**Bos taurus IL18, Interleukin-18 [Q9TU73]**

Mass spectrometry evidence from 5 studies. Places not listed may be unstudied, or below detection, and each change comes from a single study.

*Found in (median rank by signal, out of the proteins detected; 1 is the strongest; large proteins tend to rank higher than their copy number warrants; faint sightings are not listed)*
* endometrial epithelial cells; #230 of 1700 (1 study)
* submandibular gland; #480 of 3100 (1 study)
* granulosa cells; #740 of 4100 (1 study)
* myoblasts; #2500 of 4800 (1 study)
* testis; #2800 of 4400 (1 study)